# phosphatidate phosphatase (lpin1a), Danio rerio

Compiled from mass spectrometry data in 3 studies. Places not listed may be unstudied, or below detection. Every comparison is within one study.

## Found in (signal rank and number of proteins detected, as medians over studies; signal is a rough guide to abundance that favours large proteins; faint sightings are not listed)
- larva  rank 3000 of 6000 (1 study)
- liver  rank 3700 of 5200 (1 study)

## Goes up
- day 28 (late stationary phase) vs day 4 (early exponential phase) — zebrafish PAC2 embryonic cell line cultured cells — 5-fold (n=3)
- day 18 (early stationary phase) vs day 7 (mid-exponential phase) — zebrafish PAC2 embryonic cell line cultured cells — 4-fold (n=3)